**ADP-ribose 1'',2''-cyclic phosphate**

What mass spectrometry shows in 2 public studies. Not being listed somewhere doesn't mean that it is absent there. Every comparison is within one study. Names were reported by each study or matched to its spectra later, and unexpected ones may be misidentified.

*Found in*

• cultured cells (Synechococcus elongatus) | 2 studies

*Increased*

• Synechococcus elongatus PCC 11801 cells grown at 1% CO2; OgdA/SsaD succinate-producing strain vs wild type: 1.9x (n=3)
• Synechococcus elongatus PCC 11801 cells grown at 1% CO2; OgdA/SsaD/PEPC succinate-producing strain vs wild type: 1.8x (n=3)